**Rattus norvegicus E3 ubiquitin-protein ligase RAD18 (Rad18) [A0JPN0]**

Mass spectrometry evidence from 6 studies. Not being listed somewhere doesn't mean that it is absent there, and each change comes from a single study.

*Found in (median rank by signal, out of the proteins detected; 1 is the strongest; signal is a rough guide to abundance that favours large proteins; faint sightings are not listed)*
- spermatocytes | rank 1800 of 4300 (1 study)
- R28 cells | rank 2200 of 4200 (1 study)
- INS-1 cells | rank 2900 of 5000 (1 study)
- INS-1E cells | rank 4100 of 10000 (1 study)
- thymus | rank 2600 of 3800 (1 study)
- testis | rank 3500 of 5600 (1 study)

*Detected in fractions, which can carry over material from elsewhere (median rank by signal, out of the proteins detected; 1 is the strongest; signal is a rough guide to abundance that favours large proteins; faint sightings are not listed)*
- INS-1E cells, membranes | rank 2700 of 9300 (1 study)

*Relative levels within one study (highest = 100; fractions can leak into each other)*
- fractions of INS-1E cells: membranes 100, whole 51, nucleus 36, cytoplasm 33

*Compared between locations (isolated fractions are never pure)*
- Rattus norvegicus INS-1E cells; cytoplasm vs total lysate: 2x lower (n=3)
- Rattus norvegicus INS-1E cells; membrane fraction vs total lysate: 1.5x higher (n=3)
- Rattus norvegicus INS-1E cells; nucleus vs total lysate: 1.5x lower (n=3)